Chaetomium thermophilum CTHT_0030620, Uncharacterized protein [G0S442]

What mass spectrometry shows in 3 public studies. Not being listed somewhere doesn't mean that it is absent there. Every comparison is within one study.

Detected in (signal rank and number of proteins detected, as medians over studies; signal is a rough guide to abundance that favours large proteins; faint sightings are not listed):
- cultured cells  no. 1600 of 5000 (1 study)
- mycelium  no. 2400 of 3700 (1 study)

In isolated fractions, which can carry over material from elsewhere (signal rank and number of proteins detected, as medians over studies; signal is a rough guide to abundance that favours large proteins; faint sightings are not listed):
- cultured cells, high-molecular-weight SEC fractions  no. 240 of 3000 (1 study)